Schizosaccharomyces pombe spp27 – Upstream activation factor subunit spp27

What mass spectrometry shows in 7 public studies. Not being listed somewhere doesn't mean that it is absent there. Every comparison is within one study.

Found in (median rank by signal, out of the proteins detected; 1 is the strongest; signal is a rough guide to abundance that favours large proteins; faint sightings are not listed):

  cultured cells [#590 of 1800 (4 studies, 430 to 760)]

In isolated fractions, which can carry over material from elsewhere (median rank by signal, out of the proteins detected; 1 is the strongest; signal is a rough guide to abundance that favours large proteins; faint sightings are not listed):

  cultured cells, culture medium [#110 of 2800 (1 study)]

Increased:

  phosphate-free medium for 24 h vs before starvation — Schizosaccharomyces pombe whole-cell lysates — 1.4x

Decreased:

  phosphate starvation for 12 h vs phosphate-replete medium — culture medium of Schizosaccharomyces pombe cells grown in defined synthetic medium for 12 h — 1.8x (n=3)

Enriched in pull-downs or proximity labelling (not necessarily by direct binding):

  Hap2-GFP pull-down vs untagged control — anti-GFP pull-downs from fission yeast cells — quantified only in Hap2-GFP bait (n=3)
  Ino80-3HA pull-down vs untagged control — anti-HA pull-downs from fission yeast cells — quantified only in Ino80-HA bait (n=3)